# TG 20:4_42:10

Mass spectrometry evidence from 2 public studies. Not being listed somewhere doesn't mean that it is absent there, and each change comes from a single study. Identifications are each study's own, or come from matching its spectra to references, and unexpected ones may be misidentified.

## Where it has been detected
- liver (Mus musculus) | 1 study
- liver tumor (Mus musculus) | 1 study

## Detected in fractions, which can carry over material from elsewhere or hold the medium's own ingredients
- SH-SY5Y cells, endolysosomes (Homo sapiens) | 1 study

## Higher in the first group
- high fat diet vs control diet, both PBS injected [liver of adult male C57BL/6N mice]: 6.5x (n=4)
- tumor vs adjacent liver, high fat diet with diethylnitrosamine [hepatocellular carcinoma tumor tissue of adult male C57BL/6N mice vs liver of adult male C57BL/6N mice]: 5.2x (n=4)